**Homo sapiens Lipoxygenase homology domain-containing protein 1 (LOXHD1)**

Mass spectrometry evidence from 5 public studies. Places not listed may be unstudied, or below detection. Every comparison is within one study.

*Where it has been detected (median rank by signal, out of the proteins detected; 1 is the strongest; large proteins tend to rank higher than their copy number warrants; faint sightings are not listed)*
  heart left ventricle | no. 1400 of 2500 (1 study)
  soleus muscle | no. 2300 of 5800 (1 study)
  NT2-D1 cells | no. 3200 of 4800 (1 study)
  VCaP cells | no. 4300 of 7100 (1 study)
  Ewing sarcoma cells | no. 4600 of 7300 (1 study)